Title: Rattus norvegicus Dynlt2b, Dynein light chain Tctex-type 2B

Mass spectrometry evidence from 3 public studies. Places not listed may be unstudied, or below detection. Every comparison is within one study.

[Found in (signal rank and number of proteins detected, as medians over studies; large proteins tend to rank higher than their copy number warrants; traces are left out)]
  testis	no. 1300 of 4400 (2 studies)
  INS-1E cells	no. 5900 of 10000 (1 study)

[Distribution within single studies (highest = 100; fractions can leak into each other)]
  testis 100

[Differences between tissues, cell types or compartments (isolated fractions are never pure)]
  testis vs kidney [Rattus norvegicus]: quantified only in testis (n=4)